**Gossypium hirsutum Glutaredoxin (LOC107888669) [A0A1U8HWK8]**

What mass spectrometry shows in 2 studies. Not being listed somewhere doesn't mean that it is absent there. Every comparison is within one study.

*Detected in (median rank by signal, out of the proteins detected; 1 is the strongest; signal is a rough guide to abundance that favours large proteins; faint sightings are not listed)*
• leaf	#110 of 3000 (1 study)
• mature pollen	#150 of 4400 (1 study)
• pollen, binucleate microspore stage	#190 of 4500 (1 study)
• pollen, uninucleate microspore stage	#220 of 4400 (1 study)
• pollen, tetrad stage	#230 of 4400 (1 study)
• anther	#400 of 3100 (1 study)
• pollen	#500 of 810 (1 study)